**Proteome of human gingival epithelial progenitor cells 6 h after control eGFP lentivirus transduction (rows 1–378 of 1136)**

Primary human gingival epithelial progenitor cells (HGEPp) were grown in a defined keratinocyte medium and exposed to lentivirus carrying eGFP with polybrene, then harvested 6 h later. This is the control for parallel transductions with lentiviruses expressing the SARS-CoV-2 envelope (E), membrane (M) and nucleocapsid (N) proteins. Cells were lysed in RIPA buffer, separated by SDS-PAGE and cut into four gel slices, then measured by label-free quantification.

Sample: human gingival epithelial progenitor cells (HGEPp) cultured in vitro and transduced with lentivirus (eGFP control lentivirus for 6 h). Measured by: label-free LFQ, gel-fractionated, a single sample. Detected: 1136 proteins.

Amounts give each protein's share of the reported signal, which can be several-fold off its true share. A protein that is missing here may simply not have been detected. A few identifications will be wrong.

| gene | description | share (ppm) |
| --- | --- | --- |
| ACTB | Actin, cytoplasmic 1 | 62000 |
| HSPA5 | Endoplasmic reticulum chaperone BiP | 16000 |
| HSP90B1 | Endoplasmin | 11000 |
| HSPE1 | 10 kDa heat shock protein, mitochondrial | 10000 |
| HSP90AB1/HSP90AB3P | Heat shock protein HSP 90-beta | 10000 |
| SERPINH1 | Serpin H1 | 9600 |
| VIM | Vimentin | 9500 |
| GAPDH | Glyceraldehyde-3-phosphate dehydrogenase | 9200 |
| HSPA9 | Stress-70 protein, mitochondrial | 8600 |
| CANX | Calnexin | 8000 |
| ATP5F1B | ATP synthase F(1) complex subunit beta, mitochondrial | 7300 |
| EEF1A1P5/EEF1A1/EEF1A2 | Putative elongation factor 1-alpha-like 3 | 7100 |
| CALM3/CALM2/CALM1 | Calmodulin-3 | 7100 |
| H1-2/H1-4/H1-3 | Histone H1.2 | 7100 |
| PDIA4 | Protein disulfide-isomerase A4 | 7000 |
| PDIA3 | Protein disulfide-isomerase A3 | 7000 |
| HSPA8 | Heat shock cognate 71 kDa protein | 6700 |
| NPM1 | Nucleophosmin | 6600 |
| ERH | Enhancer of rudimentary homolog | 6300 |
| HSPD1 | 60 kDa heat shock protein, mitochondrial | 5900 |
| P4HB | Protein disulfide-isomerase | 5700 |
| PDIA6 | Protein disulfide-isomerase A6 | 5500 |
| ATP5F1A | ATP synthase F(1) complex subunit alpha, mitochondrial | 5400 |
| ENO1 | Alpha-enolase | 5000 |
| CAVIN1 | Caveolae-associated protein 1 | 4900 |
| CFL1 | Cofilin-1 | 4700 |
| CALR | Calreticulin | 4600 |
| SLC25A5 | ADP/ATP translocase 2 | 4500 |
| UBC | Polyubiquitin-C | 4400 |
| HNRNPD | Heterogeneous nuclear ribonucleoprotein D0 | 4400 |
| VDAC1 | Non-selective voltage-gated ion channel VDAC1 | 4300 |
| YWHAZ | 14-3-3 protein zeta/delta | 4300 |
| RPL23A | Large ribosomal subunit protein uL23 | 4000 |
| NCL | Nucleolin | 4000 |
| DPYSL3 | Dihydropyrimidinase-related protein 3 | 4000 |
| DDX5 | Probable ATP-dependent RNA helicase DDX5 | 4000 |
| TUBA1B/TUBA1C/TUBA8 | Tubulin alpha-1B chain | 3800 |
| TPM3 | Tropomyosin alpha-3 chain | 3800 |
| TUFM | Elongation factor Tu, mitochondrial | 3800 |
| PFN1 | Profilin-1 | 3700 |
| MDH2 | Malate dehydrogenase, mitochondrial | 3500 |
| RPN1 | Dolichyl-diphosphooligosaccharide--protein glycosyltransferase subunit 1 | 3400 |
| PPIB | Peptidyl-prolyl cis-trans isomerase B | 3300 |
| SLC25A6/SLC25A4 | ADP/ATP translocase 3 | 3300 |
| RAB1A | Ras-related protein Rab-1A | 3200 |
| RPSA | Small ribosomal subunit protein uS2 | 3200 |
| ALDOA | Fructose-bisphosphate aldolase A | 3100 |
| PHB1 | Prohibitin 1 | 3100 |
| SHMT2 | Serine hydroxymethyltransferase, mitochondrial | 3000 |
| C1QBP | Complement component 1 Q subcomponent-binding protein, mitochondrial | 3000 |
| YWHAE | 14-3-3 protein epsilon | 3000 |
| PLOD2 | Procollagen-lysine,2-oxoglutarate 5-dioxygenase 2 | 3000 |
| RPL11 | Large ribosomal subunit protein uL5 | 3000 |
| LGALS1 | Galectin-1 | 3000 |
| KRT1 | Keratin, type II cytoskeletal 1 | 2900 |
| PKM | Pyruvate kinase PKM | 2900 |
| CS | Citrate synthase, mitochondrial | 2900 |
| ATP5ME | ATP synthase F(0) complex subunit e, mitochondrial | 2900 |
| SOD2 | Superoxide dismutase [Mn], mitochondrial | 2900 |
| GOT2 | Aspartate aminotransferase, mitochondrial | 2900 |
| SEC61B | Protein transport protein Sec61 subunit beta | 2800 |
| KRT10 | Keratin, type I cytoskeletal 10 | 2800 |
| RPL4 | Large ribosomal subunit protein uL4 | 2700 |
| CYB5R3 | NADH-cytochrome b5 reductase 3 | 2700 |
| RAB7A | Ras-related protein Rab-7a | 2700 |
| RAB11B/RAB11A | Ras-related protein Rab-11B | 2700 |
| RPS8 | Small ribosomal subunit protein eS8 | 2700 |
| HNRNPU | Heterogeneous nuclear ribonucleoprotein U | 2700 |
| LMNA | Prelamin-A/C | 2600 |
| CKAP4 | Cytoskeleton-associated protein 4 | 2600 |
| RPL19 | Large ribosomal subunit protein eL19 | 2600 |
| DDOST | Dolichyl-diphosphooligosaccharide--protein glycosyltransferase 48 kDa subunit | 2600 |
| KRT5 | Keratin, type II cytoskeletal 5 | 2600 |
| SQOR | Sulfide:quinone oxidoreductase, mitochondrial | 2600 |
| CAV1 | Caveolin-1 | 2500 |
| RPS20 | Small ribosomal subunit protein uS10 | 2500 |
| SET/SETSIP | Protein SET | 2500 |
| RPS25 | Small ribosomal subunit protein eS25 | 2400 |
| FLNA | Filamin-A | 2400 |
| HSP90AA1 | Heat shock protein HSP 90-alpha | 2400 |
| HNRNPA1 | Heterogeneous nuclear ribonucleoprotein A1 | 2300 |
| RPL18 | Large ribosomal subunit protein eL18 | 2300 |
| VCP | Transitional endoplasmic reticulum ATPase | 2300 |
| PHB2 | Prohibitin-2 | 2200 |
| ATP5PB | ATP synthase peripheral stalk subunit b, mitochondrial | 2200 |
| RPS14 | Small ribosomal subunit protein uS11 | 2200 |
| ATP5PO | ATP synthase peripheral stalk subunit OSCP, mitochondrial | 2200 |
| RPL13A/RPL13AP3 | Large ribosomal subunit protein uL13 | 2200 |
| TUBB | Tubulin beta chain | 2200 |
| ATP5F1D | ATP synthase F(1) complex subunit delta, mitochondrial | 2200 |
| PRDX1 | Peroxiredoxin-1 | 2200 |
| CALU | Calumenin | 2100 |
| HLA-A | HLA class I histocompatibility antigen, A alpha chain | 2100 |
| RAP1A | Ras-related protein Rap-1A | 2100 |
| RPL7 | Large ribosomal subunit protein uL30 | 2100 |
| RPS19 | Small ribosomal subunit protein eS19 | 2100 |
| RPS6 | Small ribosomal subunit protein eS6 | 2000 |
| RAN | GTP-binding nuclear protein Ran | 2000 |
| LRRC59 | Leucine-rich repeat-containing protein 59 | 2000 |
| RPL29 | Large ribosomal subunit protein eL29 | 2000 |
| GNAI2 | Guanine nucleotide-binding protein G(i) subunit alpha-2 | 2000 |
| RPS2 | Small ribosomal subunit protein uS5 | 1900 |
| RAB43 | Ras-related protein Rab-43 | 1900 |
| RPL27 | Large ribosomal subunit protein eL27 | 1900 |
| OAT | Ornithine aminotransferase, mitochondrial | 1900 |
| TKT | Transketolase | 1800 |
| EIF4A1 | Eukaryotic initiation factor 4A-I | 1800 |
| TMED9 | Transmembrane emp24 domain-containing protein 9 | 1800 |
| HNRNPAB | Heterogeneous nuclear ribonucleoprotein A/B | 1800 |
| KRT14 | Keratin, type I cytoskeletal 14 | 1800 |
| AK2 | Adenylate kinase 2, mitochondrial | 1800 |
| MYH9 | Myosin-9 | 1800 |
| TXNDC5 | Thioredoxin domain-containing protein 5 | 1700 |
| TMX1 | Thioredoxin-related transmembrane protein 1 | 1700 |
| SFXN1 | Sideroflexin-1 | 1700 |
| RPS16 | Small ribosomal subunit protein uS9 | 1700 |
| HADHB | Trifunctional enzyme subunit beta, mitochondrial | 1700 |
| RPL12 | Large ribosomal subunit protein uL11 | 1700 |
| RPS18 | Small ribosomal subunit protein uS13 | 1700 |
| NUCB2 | Nucleobindin-2 | 1700 |
| BCAP31 | B-cell receptor-associated protein 31 | 1700 |
| H1-5 | Histone H1.5 | 1700 |
| DECR1 | 2,4-dienoyl-CoA reductase [(3E)-enoyl-CoA-producing], mitochondrial | 1700 |
| RPL17 | Large ribosomal subunit protein uL22 | 1700 |
| HNRNPA2B1 | Heterogeneous nuclear ribonucleoproteins A2/B1 | 1700 |
| TUBB4B | Tubulin beta-4B chain | 1700 |
| RPL10A | Large ribosomal subunit protein uL1 | 1700 |
| ERLIN2 | Erlin-2 | 1700 |
| RPS7 | Small ribosomal subunit protein eS7 | 1700 |
| HNRNPH1 | Heterogeneous nuclear ribonucleoprotein H | 1600 |
| HNRNPK | Heterogeneous nuclear ribonucleoprotein K | 1600 |
| ERP29 | Endoplasmic reticulum resident protein 29 | 1600 |
| COX4I1 | Cytochrome c oxidase subunit 4 isoform 1, mitochondrial | 1600 |
| DLST | Dihydrolipoyllysine-residue succinyltransferase component of 2-oxoglutarate dehydrogenase complex, mitochondrial | 1600 |
| YWHAB | 14-3-3 protein beta/alpha | 1600 |
| RPL22 | Large ribosomal subunit protein eL22 | 1600 |
| RPS13 | Small ribosomal subunit protein uS15 | 1600 |
| RPLP0 | Large ribosomal subunit protein uL10 | 1600 |
| S100A2 | Protein S100-A2 | 1600 |
| UQCRC2 | Cytochrome b-c1 complex subunit 2, mitochondrial | 1600 |
| RPS3 | Small ribosomal subunit protein uS3 | 1600 |
| PRDX3 | Thioredoxin-dependent peroxide reductase, mitochondrial | 1600 |
| ATP5F1C | ATP synthase F(1) complex subunit gamma, mitochondrial | 1600 |
| RPL13 | Large ribosomal subunit protein eL13 | 1600 |
| LAMP1 | Lysosome-associated membrane glycoprotein 1 | 1600 |
| ITGB1 | Integrin beta-1 | 1500 |
| DLD | Dihydrolipoyl dehydrogenase, mitochondrial | 1500 |
| RAB6A | Ras-related protein Rab-6A | 1500 |
| SRPRB | Signal recognition particle receptor subunit beta | 1500 |
| GPD2 | Glycerol-3-phosphate dehydrogenase, mitochondrial | 1500 |
| YBX1 | Y-box-binding protein 1 | 1500 |
| BSG | Basigin | 1500 |
| PSMA1 | Proteasome subunit alpha type-1 | 1500 |
| RRBP1 | Ribosome-binding protein 1 | 1500 |
| RAB5C | Ras-related protein Rab-5C | 1500 |
| FLNB | Filamin-B | 1500 |
| RPL28 | Large ribosomal subunit protein eL28 | 1500 |
| RPL27A | Large ribosomal subunit protein uL15 | 1500 |
| RPL8 | Large ribosomal subunit protein uL2 | 1400 |
| YWHAG | 14-3-3 protein gamma | 1400 |
| RPN2 | Dolichyl-diphosphooligosaccharide--protein glycosyltransferase subunit 2 | 1400 |
| HADHA | Trifunctional enzyme subunit alpha, mitochondrial | 1400 |
| CLTC | Clathrin heavy chain 1 | 1400 |
| AHNAK | Neuroblast differentiation-associated protein AHNAK | 1400 |
| CTSB | Cathepsin B | 1400 |
| LRPPRC | Leucine-rich PPR motif-containing protein, mitochondrial | 1400 |
| EEF1G | Elongation factor 1-gamma | 1400 |
| RBBP4 | Histone-binding protein RBBP4 | 1400 |
| SLC3A2 | Amino acid transporter heavy chain SLC3A2 | 1400 |
| SFN | 14-3-3 protein sigma | 1400 |
| THBS1 | Thrombospondin-1 | 1400 |
| ECHS1 | Enoyl-CoA hydratase, mitochondrial | 1400 |
| PSMA7 | Proteasome subunit alpha type-7 | 1400 |
| DDX39B | Spliceosome RNA helicase DDX39B | 1400 |
| DIMT1 | Dimethyladenosine transferase | 1400 |
| RPS9 | Small ribosomal subunit protein uS4 | 1400 |
| RPS4X/RPS4Y2 | Small ribosomal subunit protein eS4, X isoform | 1400 |
| PRMT1 | Protein arginine N-methyltransferase 1 | 1300 |
| FN1 | Fibronectin | 1300 |
| IKBIP | Inhibitor of nuclear factor kappa-B kinase-interacting protein | 1300 |
| ATP1A1 | Sodium/potassium-transporting ATPase subunit alpha-1 | 1300 |
| PSMD11 | 26S proteasome non-ATPase regulatory subunit 11 | 1300 |
| YWHAQ | 14-3-3 protein theta | 1300 |
| GANAB | Neutral alpha-glucosidase AB | 1300 |
| SFPQ | Splicing factor, proline- and glutamine-rich | 1300 |
| RPS28 | Small ribosomal subunit protein eS28 | 1300 |
| RPL31 | Large ribosomal subunit protein eL31 | 1300 |
| HSD17B4 | Peroxisomal multifunctional enzyme type 2 | 1300 |
| VDAC2 | Non-selective voltage-gated ion channel VDAC2 | 1300 |
| RPS11 | Small ribosomal subunit protein uS17 | 1300 |
| RACK1 | Small ribosomal subunit protein RACK1 | 1300 |
| ILF2 | Interleukin enhancer-binding factor 2 | 1300 |
| RPS26/RPS26P11 | Small ribosomal subunit protein eS26 | 1300 |
| PRKDC | DNA-dependent protein kinase catalytic subunit | 1300 |
| SPCS3 | Signal peptidase complex subunit 3 | 1200 |
| S100A6 | Protein S100-A6 | 1200 |
| RPL26L1/RPL26 | Ribosomal protein uL24-like | 1200 |
| PSMA6 | Proteasome subunit alpha type-6 | 1200 |
| ETFB | Electron transfer flavoprotein subunit beta | 1200 |
| RPL34 | Large ribosomal subunit protein eL34 | 1200 |
| SSBP1 | Single-stranded DNA-binding protein, mitochondrial | 1200 |
| TAGLN2 | Transgelin-2 | 1200 |
| LDHB | L-lactate dehydrogenase B chain | 1200 |
| LAMC2 | Laminin subunit gamma-2 | 1200 |
| SUB1 | Activated RNA polymerase II transcriptional coactivator p15 | 1200 |
| SDHA | Succinate dehydrogenase [ubiquinone] flavoprotein subunit, mitochondrial | 1200 |
| DAD1 | Dolichyl-diphosphooligosaccharide--protein glycosyltransferase subunit DAD1 | 1200 |
| IMMT | MICOS complex subunit MIC60 | 1200 |
| RPS3A | Small ribosomal subunit protein eS1 | 1200 |
| ANXA1 | Annexin A1 | 1100 |
| RPL15 | Large ribosomal subunit protein eL15 | 1100 |
| ACO2 | Aconitate hydratase, mitochondrial | 1100 |
| FKBP11 | Peptidyl-prolyl cis-trans isomerase FKBP11 | 1100 |
| CYCS | Cytochrome c | 1100 |
| RPL6 | Large ribosomal subunit protein eL6 | 1100 |
| TRAP1 | Heat shock protein 75 kDa, mitochondrial | 1100 |
| LDHA | L-lactate dehydrogenase A chain | 1100 |
| RAC1 | Ras-related C3 botulinum toxin substrate 1 | 1100 |
| ANXA2/ANXA2P2 | Annexin A2 | 1100 |
| KHSRP | Far upstream element-binding protein 2 | 1100 |
| DHX9 | ATP-dependent RNA helicase A | 1100 |
| TPM4 | Tropomyosin alpha-4 chain | 1100 |
| DHCR7 | 7-dehydrocholesterol reductase | 1100 |
| HNRNPM | Heterogeneous nuclear ribonucleoprotein M | 1100 |
| FH | Fumarate hydratase, mitochondrial | 1100 |
| GNB1 | Guanine nucleotide-binding protein G(I)/G(S)/G(T) subunit beta-1 | 1100 |
| KRT9 | Keratin, type I cytoskeletal 9 | 1100 |
| XRCC6 | X-ray repair cross-complementing protein 6 | 1100 |
| ANXA5 | Annexin A5 | 1100 |
| GLUD1/GLUD2 | Glutamate dehydrogenase 1, mitochondrial | 1100 |
| STOML2 | Stomatin-like protein 2, mitochondrial | 1000 |
| RRAS | Ras-related protein R-Ras | 1000 |
| ATP2A2 | Sarcoplasmic/endoplasmic reticulum calcium ATPase 2 | 1000 |
| ACTN1 | Alpha-actinin-1 | 1000 |
| SLIRP | SRA stem-loop-interacting RNA-binding protein, mitochondrial | 1000 |
| KRT2 | Keratin, type II cytoskeletal 2 epidermal | 1000 |
| PTBP1 | Polypyrimidine tract-binding protein 1 | 1000 |
| UQCRC1 | Cytochrome b-c1 complex subunit 1, mitochondrial | 1000 |
| HSD17B10 | 3-hydroxyacyl-CoA dehydrogenase type-2 | 1000 |
| SSR4 | Translocon-associated protein subunit delta | 1000 |
| RPL7A | Large ribosomal subunit protein eL8 | 1000 |
| CTSZ | Cathepsin Z | 1000 |
| PRDX4 | Peroxiredoxin-4 | 1000 |
| COX5B | Cytochrome c oxidase subunit 5B, mitochondrial | 990 |
| SLC25A1 | Tricarboxylate transport protein, mitochondrial | 990 |
| APMAP | Adipocyte plasma membrane-associated protein | 980 |
| HYOU1 | Hypoxia up-regulated protein 1 | 980 |
| ACSL3 | Fatty acid CoA ligase Acsl3 | 970 |
| SEC22B | Vesicle-trafficking protein SEC22b | 970 |
| RTN4 | Reticulon-4 | 970 |
| MYL12A/MYL12B/MYL9 | Myosin regulatory light chain 12A | 970 |
| SND1 | Staphylococcal nuclease domain-containing protein 1 | 970 |
| RPS5 | Small ribosomal subunit protein uS7 | 960 |
| ANPEP | Aminopeptidase N | 960 |
| PSMB5 | Proteasome subunit beta type-5 | 950 |
| MARCKS | Myristoylated alanine-rich C-kinase substrate | 950 |
| NSDHL | Sterol-4-alpha-carboxylate 3-dehydrogenase, decarboxylating | 940 |
| CCT8 | T-complex protein 1 subunit theta | 940 |
| SSR1 | Translocon-associated protein subunit alpha | 930 |
| RPS15A | Small ribosomal subunit protein uS8 | 930 |
| PGK1 | Phosphoglycerate kinase 1 | 930 |
| HSD17B12 | Very-long-chain 3-oxoacyl-CoA reductase | 930 |
| ECH1 | Delta(3,5)-Delta(2,4)-dienoyl-CoA isomerase, mitochondrial | 920 |
| PABPC1 | Polyadenylate-binding protein 1 | 920 |
| XRCC5 | X-ray repair cross-complementing protein 5 | 900 |
| ATP5PD | ATP synthase peripheral stalk subunit d, mitochondrial | 900 |
| CTNNA1 | Catenin alpha-1 | 900 |
| ILF3 | Interleukin enhancer-binding factor 3 | 900 |
| MTDH | Protein LYRIC | 890 |
| ALDH7A1 | Alpha-aminoadipic semialdehyde dehydrogenase | 890 |
| RAB10 | Ras-related protein Rab-10 | 890 |
| RPL9 | Large ribosomal subunit protein uL6 | 890 |
| PSMB4 | Proteasome subunit beta type-4 | 880 |
| HDLBP | Vigilin | 880 |
| HSPA1B/HSPA1A | Heat shock 70 kDa protein 1B | 880 |
| ITGA3 | Integrin alpha-3 | 870 |
| RCC1 | Regulator of chromosome condensation | 870 |
| RCN1 | Reticulocalbin-1 | 870 |
| RPL35A | Large ribosomal subunit protein eL33 | 860 |
| SNRPD2 | Small nuclear ribonucleoprotein Sm D2 | 860 |
| SRSF3 | Serine/arginine-rich splicing factor 3 | 860 |
| PRDX5 | Peroxiredoxin-5, mitochondrial | 850 |
| RPL23 | Large ribosomal subunit protein uL14 | 850 |
| B2M | Beta-2-microglobulin | 850 |
| MSN | Moesin | 850 |
| RPL5 | Large ribosomal subunit protein uL18 | 840 |
| TOMM22 | Mitochondrial import receptor subunit TOM22 homolog | 840 |
| MYDGF | Myeloid-derived growth factor | 840 |
| SRP14 | Signal recognition particle 14 kDa protein | 840 |
| PSMA5 | Proteasome subunit alpha type-5 | 840 |
| SRSF5 | Serine/arginine-rich splicing factor 5 | 830 |
| TMED10 | Transmembrane emp24 domain-containing protein 10 | 830 |
| PTPN1 | Tyrosine-protein phosphatase non-receptor type 1 | 820 |
| GM2A | Ganglioside GM2 activator | 820 |
| SNRPD3 | Small nuclear ribonucleoprotein Sm D3 | 820 |
| UGGT1 | UDP-glucose:glycoprotein glucosyltransferase 1 | 820 |
| RFC4 | Replication factor C subunit 4 | 810 |
| RPS12 | Small ribosomal subunit protein eS12 | 810 |
| STOM | Stomatin | 810 |
| EEF2 | Elongation factor 2 | 810 |
| ATP5MG | ATP synthase F(0) complex subunit g, mitochondrial | 800 |
| SF3B3 | Splicing factor 3B subunit 3 | 800 |
| COX5A | Cytochrome c oxidase subunit 5A, mitochondrial | 790 |
| IFITM1/IFITM2/IFITM3 | Interferon-induced transmembrane protein 1 | 790 |
| RPL24 | Large ribosomal subunit protein eL24 | 780 |
| ARL8B | ADP-ribosylation factor-like protein 8B | 780 |
| OCIAD2 | OCIA domain-containing protein 2 | 780 |
| ALDH18A1 | Delta-1-pyrroline-5-carboxylate synthase | 780 |
| RAB1B | Ras-related protein Rab-1B | 770 |
| SUCLG2 | Succinate--CoA ligase [GDP-forming] subunit beta, mitochondrial | 770 |
| SERPINE1 | Plasminogen activator inhibitor 1 | 760 |
| DIABLO | Diablo IAP-binding mitochondrial protein | 760 |
| KRT17 | Keratin, type I cytoskeletal 17 | 760 |
| SCP2 | Sterol carrier protein 2 | 750 |
| SLC25A11 | Mitochondrial 2-oxoglutarate/malate carrier protein | 750 |
| FDPS | Farnesyl pyrophosphate synthase | 750 |
| RPL14 | Large ribosomal subunit protein eL14 | 750 |
| AHCY | Adenosylhomocysteinase | 750 |
| PRKCSH | Glucosidase 2 subunit beta | 750 |
| CNPY2 | Protein canopy homolog 2 | 740 |
| CCT7 | T-complex protein 1 subunit eta | 740 |
| RDH11 | Retinol dehydrogenase 11 | 730 |
| NCSTN | Nicastrin | 730 |
| CLIC1 | Chloride intracellular channel protein 1 | 730 |
| GRPEL1 | GrpE protein homolog 1, mitochondrial | 730 |
| EEF1D | Elongation factor 1-delta | 730 |
| RAB18 | Ras-related protein Rab-18 | 720 |
| NDUFS1 | NADH-ubiquinone oxidoreductase 75 kDa subunit, mitochondrial | 720 |
| FKBP10 | Peptidyl-prolyl cis-trans isomerase FKBP10 | 720 |
| ARF1/ARF3 | ADP-ribosylation factor 1 | 720 |
| ATP1B3 | Sodium/potassium-transporting ATPase subunit beta-3 | 720 |
| PPIA | Peptidyl-prolyl cis-trans isomerase A | 720 |
| DDX17 | Probable ATP-dependent RNA helicase DDX17 | 710 |
| PSMB6 | Proteasome subunit beta type-6 | 710 |
| DNAJB11 | DnaJ homolog subfamily B member 11 | 710 |
| PDHA1 | Pyruvate dehydrogenase E1 component subunit alpha, somatic form, mitochondrial | 710 |
| TRIM28 | Transcription intermediary factor 1-beta | 710 |
| PMPCB | Mitochondrial-processing peptidase subunit beta | 700 |
| HACD3 | Very-long-chain (3R)-3-hydroxyacyl-CoA dehydratase 3 | 700 |
| RAB2A/RAB2B | Ras-related protein Rab-2A | 700 |
| FTH1 | Ferritin heavy chain | 690 |
| ERO1A | ERO1-like protein alpha | 690 |
| LSS | Lanosterol synthase | 690 |
| SYNCRIP | Heterogeneous nuclear ribonucleoprotein Q | 680 |
| NOMO1 | BOS complex subunit NOMO1 | 680 |
| HNRNPA0 | Heterogeneous nuclear ribonucleoprotein A0 | 680 |
| MANF | Mesencephalic astrocyte-derived neurotrophic factor | 680 |
| SYPL1 | Synaptophysin-like protein 1 | 670 |
| SSB | Lupus La protein | 670 |
| ITGB4 | Integrin beta-4 | 670 |
| FSCN1 | Fascin | 670 |
| CYP51A1 | Lanosterol 14-alpha demethylase | 670 |
| RPS27 | Small ribosomal subunit protein eS27 | 660 |
| G3BP1 | Ras GTPase-activating protein-binding protein 1 | 660 |
| ELAVL1 | ELAV-like protein 1 | 660 |
| P4HA2 | Prolyl 4-hydroxylase subunit alpha-2 | 660 |
| NME2 | Nucleoside diphosphate kinase B | 660 |
| AK3 | GTP:AMP phosphotransferase AK3, mitochondrial | 660 |
| RPLP2 | Large ribosomal subunit protein P2 | 660 |
| ACOT9 | Acyl-coenzyme A thioesterase 9, mitochondrial | 660 |
| HMOX2 | Heme oxygenase 2 | 650 |
| CALD1 | Caldesmon | 650 |
| PML | Protein PML | 650 |
| FUS | RNA-binding protein FUS | 650 |
| GSTK1 | Glutathione S-transferase kappa 1 | 640 |
| PABPN1/BCL2L2 | Polyadenylate-binding protein 2 | 640 |
| MACF1 | Microtubule-actin cross-linking factor 1, isoforms 1/2/3/4/5 | 640 |
| NDUFB10 | NADH dehydrogenase [ubiquinone] 1 beta subcomplex subunit 10 | 640 |
| MAT2A | S-adenosylmethionine synthase isoform type-2 | 640 |
| CAPZB | F-actin-capping protein subunit beta | 630 |
| ACAT1 | Acetyl-CoA acetyltransferase, mitochondrial | 630 |
| CAPRIN1 | Caprin-1 | 630 |
| PGRMC2 | Membrane-associated progesterone receptor component 2 | 630 |
| PA2G4 | Proliferation-associated protein 2G4 | 630 |
| TPI1 | Triosephosphate isomerase | 630 |
| HEXB | Beta-hexosaminidase subunit beta | 620 |
| MYL6 | Myosin light polypeptide 6 | 620 |
| ERP44 | Endoplasmic reticulum resident protein 44 | 620 |

Cytoplasmic actin leads the list by a wide margin. Well behind are endoplasmic reticulum folding factors (BiP, endoplasmin, calnexin, calreticulin and several protein disulfide-isomerases) and mitochondrial chaperones such as HSP60 and mortalin, as expected for a detergent lysate of proliferating cells. Vimentin, serpin H1 and caveolae-associated protein 1 rank high, a mesenchymal-like pattern often seen in epithelial cells expanded in culture.